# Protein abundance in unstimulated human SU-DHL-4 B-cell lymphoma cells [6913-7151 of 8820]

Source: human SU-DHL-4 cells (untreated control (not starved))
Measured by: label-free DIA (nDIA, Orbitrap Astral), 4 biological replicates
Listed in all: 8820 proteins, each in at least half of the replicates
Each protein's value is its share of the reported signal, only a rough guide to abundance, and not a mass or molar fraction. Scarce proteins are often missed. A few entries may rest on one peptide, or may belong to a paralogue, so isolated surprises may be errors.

| Rank | Gene name | Protein name | Abundance (ppm) |
| --- | --- | --- | --- |
| 6913 | DONSON | Protein downstream neighbor of Son | 5.3 |
| 6914 | DMGDH | Dimethylglycine dehydrogenase, mitochondrial | 5.3 |
| 6915 | CMTR2 | Cap-specific mRNA (nucleoside-2'-O-)-methyltransferase 2 | 5.3 |
| 6916 | LRR1 | Leucine-rich repeat protein 1 | 5.3 |
| 6917 | KIAA0232 | Uncharacterized protein KIAA0232 | 5.3 |
| 6918 | PRR14L | Protein PRR14L | 5.3 |
| 6919 | MTMR3 | Phosphatidylinositol-3,5-bisphosphate 3-phosphatase MTMR3 | 5.3 |
| 6920 | POC1B | POC1 centriolar protein homolog B | 5.3 |
| 6921 | ZFYVE27 | Protrudin | 5.3 |
| 6922 | FADS3 | Fatty acid desaturase 3 | 5.3 |
| 6923 | PARD6B | Partitioning defective 6 homolog beta | 5.3 |
| 6924 | PLEKHA3 | Pleckstrin homology domain-containing family A member 3 | 5.3 |
| 6925 | ZBTB43 | Zinc finger and BTB domain-containing protein 43 | 5.3 |
| 6926 | MNT | Max-binding protein MNT | 5.2 |
| 6927 | NEK1 | Serine/threonine-protein kinase Nek1 | 5.2 |
| 6928 | FAM193A | Protein FAM193A | 5.2 |
| 6929 | PKNOX2 | Homeobox protein PKNOX2 | 5.2 |
| 6930 | ELAPOR1 | Endosome/lysosome-associated apoptosis and autophagy regulator 1 | 5.2 |
| 6931 | TNFSF8 | Tumor necrosis factor ligand superfamily member 8 | 5.2 |
| 6932 | LYSMD1 | LysM and putative peptidoglycan-binding domain-containing protein 1 | 5.2 |
| 6933 | MAP3K3 | Mitogen-activated protein kinase kinase kinase 3 | 5.2 |
| 6934 | NXT2 | NTF2-related export protein 2 | 5.2 |
| 6935 | SMYD4 | Protein-lysine N-methyltransferase SMYD4 | 5.2 |
| 6936 | WASHC2C | WASH complex subunit 2C | 5.2 |
| 6937 | NLRC4 | NLR family CARD domain-containing protein 4 | 5.2 |
| 6938 | FBXO5 | F-box only protein 5 | 5.2 |
| 6939 | ZNF93 | Zinc finger protein 93 | 5.2 |
| 6940 | TOMM40L | Mitochondrial import receptor subunit TOM40B | 5.2 |
| 6941 | LY75 | Lymphocyte antigen 75 | 5.2 |
| 6942 | ST3GAL2 | CMP-N-acetylneuraminate-beta-galactosamide-alpha-2,3-sialyltransferase 2 | 5.2 |
| 6943 | ZHX1 | Zinc fingers and homeoboxes protein 1 | 5.2 |
| 6944 | PCTP | Phosphatidylcholine transfer protein | 5.2 |
| 6945 | GIPC2 | PDZ domain-containing protein GIPC2 | 5.2 |
| 6946 | CCDC88B | Coiled-coil domain-containing protein 88B | 5.2 |
| 6947 | SPRED1 | Sprouty-related, EVH1 domain-containing protein 1 | 5.2 |
| 6948 | NSD1 | Histone-lysine N-methyltransferase, H3 lysine-36 specific | 5.2 |
| 6949 | MTRF1 | Peptide chain release factor 1, mitochondrial | 5.2 |
| 6950 | TGIF1 | Homeobox protein TGIF1 | 5.2 |
| 6951 | CDYL2 | Chromodomain Y-like protein 2 | 5.1 |
| 6952 | GPBP1L1 | Vasculin-like protein 1 | 5.1 |
| 6953 | KICS2 | KICSTOR subunit 2 | 5.1 |
| 6954 | LGALS8 | Galectin-8 | 5.1 |
| 6955 | SP110 | Sp110 nuclear body protein | 5.1 |
| 6956 | UBE2B | Ubiquitin-conjugating enzyme E2 B | 5.1 |
| 6957 | FKRP | Ribitol 5-phosphate transferase FKRP | 5.1 |
| 6958 | CARD8 | Caspase recruitment domain-containing protein 8 | 5.1 |
| 6959 | TSPAN3 | Tetraspanin-3 | 5.1 |
| 6960 | SLC35A3 | UDP-N-acetylglucosamine transporter | 5.1 |
| 6961 | COQ10A | Coenzyme Q-binding protein COQ10 homolog A, mitochondrial | 5.1 |
| 6962 | HAUS7 | HAUS augmin-like complex subunit 7 | 5.1 |
| 6963 | GPCPD1 | Glycerophosphocholine phosphodiesterase GPCPD1 | 5.1 |
| 6964 | SNRK | SNF-related serine/threonine-protein kinase | 5.1 |
| 6965 | EXT2 | Exostosin-2 | 5.1 |
| 6966 | NEURL4 | Neuralized-like protein 4 | 5.1 |
| 6967 | ATXN7 | Ataxin-7 | 5.1 |
| 6968 | ALAS1 | 5-aminolevulinate synthase, non-specific, mitochondrial | 5.1 |
| 6969 | RBM18 | Probable RNA-binding protein 18 | 5.1 |
| 6970 | CTNNAL1 | Alpha-catulin | 5.1 |
| 6971 | CEP72 | Centrosomal protein of 72 kDa | 5.1 |
| 6972 | CEBPZOS | Protein CEBPZOS | 5.1 |
| 6973 | SAP30L | Histone deacetylase complex subunit SAP30L | 5.1 |
| 6974 | ARHGEF12 | Rho guanine nucleotide exchange factor 12 | 5.1 |
| 6975 | CCDC71 | Coiled-coil domain-containing protein 71 | 5.1 |
| 6976 | IMPACT | Protein IMPACT | 5 |
| 6977 | C2CD2L | Phospholipid transfer protein C2CD2L | 5 |
| 6978 | OGFOD3 | 2-oxoglutarate and iron-dependent oxygenase domain-containing protein 3 | 5 |
| 6979 | OBSCN | Obscurin | 5 |
| 6980 | ASTE1 | Single-strand DNA endonuclease ASTE1 | 5 |
| 6981 | UBE3D | E3 ubiquitin-protein ligase E3D | 5 |
| 6982 | DTX3 | Probable E3 ubiquitin-protein ligase DTX3 | 5 |
| 6983 | CUEDC2 | CUE domain-containing protein 2 | 5 |
| 6984 | SECISBP2 | Selenocysteine insertion sequence-binding protein 2 | 5 |
| 6985 | CYTH3 | Cytohesin-3 | 5 |
| 6986 | ZBTB7A | Zinc finger and BTB domain-containing protein 7A | 5 |
| 6987 | ATF6B | Cyclic AMP-dependent transcription factor ATF-6 beta | 5 |
| 6988 | EZH1 | Histone-lysine N-methyltransferase EZH1 | 5 |
| 6989 | UBR3 | E3 ubiquitin-protein ligase UBR3 | 5 |
| 6990 | BCDIN3D | RNA 5'-monophosphate methyltransferase | 5 |
| 6991 | ZRSR2 | U2 small nuclear ribonucleoprotein auxiliary factor 35 kDa subunit-related protein 2 | 5 |
| 6992 | SLA | Src-like-adapter | 5 |
| 6993 | LSM10 | U7 snRNA-associated Sm-like protein LSm10 | 5 |
| 6994 | ARHGAP19 | Rho GTPase-activating protein 19 | 5 |
| 6995 | KCTD1 | BTB/POZ domain-containing protein KCTD1 | 5 |
| 6996 | PIP5K1C | Phosphatidylinositol 4-phosphate 5-kinase type-1 gamma | 5 |
| 6997 | MED21 | Mediator of RNA polymerase II transcription subunit 21 | 5 |
| 6998 | ERF | ETS domain-containing transcription factor ERF | 5 |
| 6999 | FAM76A | Protein FAM76A | 5 |
| 7000 | HIVEP2 | Transcription factor HIVEP2 | 5 |
| 7001 | ATXN1L | Ataxin-1-like | 5 |
| 7002 | TVP23B | Golgi apparatus membrane protein TVP23 homolog B | 5 |
| 7003 | TFDP3 | Transcription factor Dp family member 3 | 5 |
| 7004 | ESCO1 | N-acetyltransferase ESCO1 | 5 |
| 7005 | NT5DC3 | 5'-nucleotidase domain-containing protein 3 | 5 |
| 7006 | TMEM259 | Membralin | 5 |
| 7007 | XYLT2 | Xylosyltransferase 2 | 5 |
| 7008 | AFF3 | AF4/FMR2 family member 3 | 5 |
| 7009 | UBE2F | NEDD8-conjugating enzyme UBE2F | 5 |
| 7010 | RFWD3 | E3 ubiquitin-protein ligase RFWD3 | 5 |
| 7011 | EVI2A | Protein EVI2A | 5 |
| 7012 | TMCC1 | Transmembrane and coiled-coil domains protein 1 | 5 |
| 7013 | SNAPC4 | snRNA-activating protein complex subunit 4 | 5 |
| 7014 | VHL | von Hippel-Lindau disease tumor suppressor | 4.9 |
| 7015 | PIP4P2 | Type 2 phosphatidylinositol 4,5-bisphosphate 4-phosphatase | 4.9 |
| 7016 | NTAQ1 | Protein N-terminal glutamine amidohydrolase | 4.9 |
| 7017 | SREBF2 | Sterol regulatory element-binding protein 2 | 4.9 |
| 7018 | UVSSA | UV-stimulated scaffold protein A | 4.9 |
| 7019 | CEACAM1 | Cell adhesion molecule CEACAM1 | 4.9 |
| 7020 | CHKA | Choline kinase alpha | 4.9 |
| 7021 | SMIM15 | Small integral membrane protein 15 | 4.9 |
| 7022 | GALC | Galactocerebrosidase | 4.9 |
| 7023 | ANKRD26 | Ankyrin repeat domain-containing protein 26 | 4.9 |
| 7024 | TRPV2 | Transient receptor potential cation channel subfamily V member 2 | 4.9 |
| 7025 | PACSIN3 | Protein kinase C and casein kinase substrate in neurons protein 3 | 4.9 |
| 7026 | MFSD6 | Major facilitator superfamily domain-containing protein 6 | 4.9 |
| 7027 | ALG14 | UDP-N-acetylglucosamine transferase subunit ALG14 | 4.9 |
| 7028 | FPGT | Fucose-1-phosphate guanylyltransferase | 4.9 |
| 7029 | GTF3C6 | General transcription factor 3C polypeptide 6 | 4.9 |
| 7030 | RBL2 | Retinoblastoma-like protein 2 | 4.9 |
| 7031 | FCRL2 | Fc receptor-like protein 2 | 4.9 |
| 7032 | TBC1D25 | TBC1 domain family member 25 | 4.9 |
| 7033 | ATL1 | Atlastin-1 | 4.9 |
| 7034 | KLHL8 | Kelch-like protein 8 | 4.9 |
| 7035 | TWSG1 | Twisted gastrulation protein homolog 1 | 4.9 |
| 7036 | NFKBID | NF-kappa-B inhibitor delta | 4.9 |
| 7037 | FBXO11 | F-box only protein 11 | 4.9 |
| 7038 | CASD1 | N-acetylneuraminate (7)9-O-acetyltransferase | 4.8 |
| 7039 | PLEKHG2 | Pleckstrin homology domain-containing family G member 2 | 4.8 |
| 7040 | ZNF48 | Zinc finger protein 48 | 4.8 |
| 7041 | ZKSCAN4 | Zinc finger protein with KRAB and SCAN domains 4 | 4.8 |
| 7042 | PAQR4 | Progestin and adipoQ receptor family member 4 | 4.8 |
| 7043 | FAM168A | Protein FAM168A | 4.8 |
| 7044 | SMIM11 | Small integral membrane protein 11 | 4.8 |
| 7045 | MAPK15 | Mitogen-activated protein kinase 15 | 4.8 |
| 7046 | ASB3 | Ankyrin repeat and SOCS box protein 3 | 4.8 |
| 7047 | TRAF3IP2 | E3 ubiquitin ligase TRAF3IP2 | 4.8 |
| 7048 | CAMKK2 | Calcium/calmodulin-dependent protein kinase kinase 2 | 4.8 |
| 7049 | SMPD2 | Sphingomyelin phosphodiesterase 2 | 4.8 |
| 7050 | PRNP | Major prion protein | 4.8 |
| 7051 | ZBTB4 | Zinc finger and BTB domain-containing protein 4 | 4.8 |
| 7052 | GPATCH2 | G patch domain-containing protein 2 | 4.8 |
| 7053 | TRIM41 | E3 ubiquitin-protein ligase TRIM41 | 4.8 |
| 7054 | SIRT7 | NAD-dependent protein deacetylase sirtuin-7 | 4.8 |
| 7055 | STARD3 | StAR-related lipid transfer protein 3 | 4.8 |
| 7056 | GPBP1 | Vasculin | 4.8 |
| 7057 | KAT14 | Cysteine-rich protein 2-binding protein | 4.8 |
| 7058 | CLK4 | Dual specificity protein kinase CLK4 | 4.8 |
| 7059 | GKAP1 | G kinase-anchoring protein 1 | 4.8 |
| 7060 | DTX2 | Probable E3 ubiquitin-protein ligase DTX2 | 4.8 |
| 7061 | UACA | Uveal autoantigen with coiled-coil domains and ankyrin repeats | 4.8 |
| 7062 | MRNIP | MRN complex-interacting protein | 4.8 |
| 7063 | STARD4 | StAR-related lipid transfer protein 4 | 4.8 |
| 7064 | ZNF146 | Zinc finger protein OZF | 4.7 |
| 7065 | TMEM186 | Transmembrane protein 186 | 4.7 |
| 7066 | LRRC1 | Leucine-rich repeat-containing protein 1 | 4.7 |
| 7067 | TTC17 | Tetratricopeptide repeat protein 17 | 4.7 |
| 7068 | SERPINB5 | Serpin B5 | 4.7 |
| 7069 | SLC25A53 | Solute carrier family 25 member 53 | 4.7 |
| 7070 | FBXL19 | F-box/LRR-repeat protein 19 | 4.7 |
| 7071 | PHLPP1 | PH domain leucine-rich repeat-containing protein phosphatase 1 | 4.7 |
| 7072 | MCRIP2 | MAPK regulated corepressor interacting protein 2 | 4.7 |
| 7073 | KPTN | KICSTOR complex protein kaptin | 4.7 |
| 7074 | DLG2 | Disks large homolog 2 | 4.7 |
| 7075 | LATS1 | Serine/threonine-protein kinase LATS1 | 4.7 |
| 7076 | CPLX1 | Complexin-1 | 4.7 |
| 7077 | ZNF580 | Zinc finger protein 580 | 4.7 |
| 7078 | STAT4 | Signal transducer and activator of transcription 4 | 4.7 |
| 7079 | LAMB3 | Laminin subunit beta-3 | 4.7 |
| 7080 | POLM | DNA-directed DNA/RNA polymerase mu | 4.7 |
| 7081 | NEDD9 | Enhancer of filamentation 1 | 4.7 |
| 7082 | HBP1 | HMG box-containing protein 1 | 4.7 |
| 7083 | KPNA7 | Importin subunit alpha-8 | 4.7 |
| 7084 | STIL | SCL-interrupting locus protein | 4.7 |
| 7085 | USP32 | Ubiquitin carboxyl-terminal hydrolase 32 | 4.7 |
| 7086 | MGRN1 | E3 ubiquitin-protein ligase MGRN1 | 4.7 |
| 7087 | WNK2 | Serine/threonine-protein kinase WNK2 | 4.7 |
| 7088 | SUPT20H | Transcription factor SPT20 homolog | 4.7 |
| 7089 | NTAN1 | Protein N-terminal asparagine amidohydrolase | 4.7 |
| 7090 | C6orf136 | Uncharacterized protein C6orf136 | 4.7 |
| 7091 | GFOD1 | Glucose-fructose oxidoreductase domain-containing protein 1 | 4.7 |
| 7092 | ZNF589 | Zinc finger protein 589 | 4.7 |
| 7093 | CAMP | Cathelicidin antimicrobial peptide | 4.7 |
| 7094 | C2orf68 | UPF0561 protein C2orf68 | 4.7 |
| 7095 | CNTROB | Centrobin | 4.7 |
| 7096 | RAB37 | Ras-related protein Rab-37 | 4.7 |
| 7097 | SETMAR | Histone-lysine N-methyltransferase SETMAR | 4.7 |
| 7098 | ISCA1 | Iron-sulfur cluster assembly 1 homolog, mitochondrial | 4.7 |
| 7099 | NDST2 | Bifunctional heparan sulfate N-deacetylase/N-sulfotransferase 2 | 4.6 |
| 7100 | YJU2B | Probable splicing factor YJU2B | 4.6 |
| 7101 | MTRR | Methionine synthase reductase | 4.6 |
| 7102 | TBC1D31 | TBC1 domain family member 31 | 4.6 |
| 7103 | PPM1E | Protein phosphatase 1E | 4.6 |
| 7104 | ZBTB14 | Zinc finger and BTB domain-containing protein 14 | 4.6 |
| 7105 | SLC35B1 | Solute carrier family 35 member B1 | 4.6 |
| 7106 | PHC1 | Polyhomeotic-like protein 1 | 4.6 |
| 7107 | RALGAPA1 | Ral GTPase-activating protein subunit alpha-1 | 4.6 |
| 7108 | ARNT | Aryl hydrocarbon receptor nuclear translocator | 4.6 |
| 7109 | WNT5A | Protein Wnt-5a | 4.6 |
| 7110 | GPSM2 | G-protein-signaling modulator 2 | 4.6 |
| 7111 | GGACT | Gamma-glutamylaminecyclotransferase | 4.6 |
| 7112 | ENTPD5 | Nucleoside diphosphate phosphatase ENTPD5 | 4.6 |
| 7113 | KAT2B | Histone acetyltransferase KAT2B | 4.6 |
| 7114 | PACC1 | Proton-activated chloride channel | 4.6 |
| 7115 | SYTL4 | Synaptotagmin-like protein 4 | 4.6 |
| 7116 | ELAC1 | Zinc phosphodiesterase ELAC protein 1 | 4.6 |
| 7117 | SLCO4A1 | Solute carrier organic anion transporter family member 4A1 | 4.6 |
| 7118 | RESF1 | Retroelement silencing factor 1 | 4.6 |
| 7119 | FBXL3 | F-box/LRR-repeat protein 3 | 4.6 |
| 7120 | STX3 | Syntaxin-3 | 4.6 |
| 7121 | RAC3 | Ras-related C3 botulinum toxin substrate 3 | 4.6 |
| 7122 | EFNB2 | Ephrin-B2 | 4.6 |
| 7123 | LARP1B | La-related protein 1B | 4.6 |
| 7124 | IFT20 | Intraflagellar transport protein 20 homolog | 4.6 |
| 7125 | TRAF3IP1 | TRAF3-interacting protein 1 | 4.6 |
| 7126 | GABPB2 | GA-binding protein subunit beta-2 | 4.6 |
| 7127 | CPD | Carboxypeptidase D | 4.6 |
| 7128 | SERPINB6 | Serpin B6 | 4.6 |
| 7129 | PABIR2 | PABIR family member 2 | 4.6 |
| 7130 | C1orf43 | Protein C1orf43 | 4.6 |
| 7131 | ORAI2 | Protein orai-2 | 4.6 |
| 7132 | ASXL1 | Polycomb group protein ASXL1 | 4.6 |
| 7133 | ARHGAP11A | Rho GTPase-activating protein 11A | 4.6 |
| 7134 | CCDC92 | Coiled-coil domain-containing protein 92 | 4.6 |
| 7135 | KLHL7 | Kelch-like protein 7 | 4.6 |
| 7136 | BTBD9 | BTB/POZ domain-containing protein 9 | 4.6 |
| 7137 | PPP2R3B | Serine/threonine-protein phosphatase 2A regulatory subunit B'' subunit beta | 4.6 |
| 7138 | TSPAN33 | Tetraspanin-33 | 4.5 |
| 7139 | DNAJC14 | DnaJ homolog subfamily C member 14 | 4.5 |
| 7140 | FGR | Tyrosine-protein kinase Fgr | 4.5 |
| 7141 | ZNF655 | Zinc finger protein 655 | 4.5 |
| 7142 | NECTIN1 | Nectin-1 | 4.5 |
| 7143 | TIPIN | TIMELESS-interacting protein | 4.5 |
| 7144 | ADAM19 | Disintegrin and metalloproteinase domain-containing protein 19 | 4.5 |
| 7145 | GTDC1 | tRNA-queuosine alpha-mannosyltransferase | 4.5 |
| 7146 | HTD2 | Hydroxyacyl-thioester dehydratase type 2, mitochondrial | 4.5 |
| 7147 | SORBS2 | Sorbin and SH3 domain-containing protein 2 | 4.5 |
| 7148 | AP5B1 | AP-5 complex subunit beta-1 | 4.5 |
| 7149 | ALKBH6 | Probable RNA/DNA demethylase ALKBH6 | 4.5 |
| 7150 | MYORG | Myogenesis-regulating glycosidase | 4.5 |
| 7151 | CBFA2T3 | Protein CBFA2T3 | 4.5 |